## non-specific serine/threonine protein kinase (Os08g0203400) in Oryza sativa [A0A0P0XCX9]

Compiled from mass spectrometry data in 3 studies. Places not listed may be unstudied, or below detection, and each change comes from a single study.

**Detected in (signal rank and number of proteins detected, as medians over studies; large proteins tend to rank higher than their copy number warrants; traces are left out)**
- leaf  rank 3500 of 7700 (2 studies, 2300 to 4700)

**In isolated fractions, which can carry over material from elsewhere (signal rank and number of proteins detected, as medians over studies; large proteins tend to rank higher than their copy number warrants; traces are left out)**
- shoot, extracellular vesicles  rank 240 of 3900 (1 study)
- shoot, extracellular vesicles (Oryza sativa with Rhizoctonia solani)  rank 230 of 3300 (1 study)